PP_3294 (Universal stress protein family) in Pseudomonas putida

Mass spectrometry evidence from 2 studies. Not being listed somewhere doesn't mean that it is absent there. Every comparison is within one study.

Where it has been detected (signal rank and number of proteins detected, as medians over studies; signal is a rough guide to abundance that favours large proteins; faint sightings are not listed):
cultured cells | no. 2200 of 3700 (1 study)

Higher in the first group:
Pseudomonas putida KT2440 engineered strain 2595 | 48 h vs 8 h in deepwell plates | quantified only in deepwell 48 h (n=3)
Pseudomonas putida KT2440 engineered strain 2595 | 24 h vs 8 h in tubes | quantified only in tube 24 h (n=3)
Pseudomonas putida KT2440 engineered strain 2595 | 48 h vs 8 h in tubes | quantified only in tube 48 h (n=3)

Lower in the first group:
Pseudomonas putida KT2440 cells | 0.5 uM PQQ vs DMSO, start-phase culture | 1.7-fold (n=4)
Pseudomonas putida KT2440 cells | 50 uM PQQ vs DMSO, start-phase culture | 1.6-fold (n=4)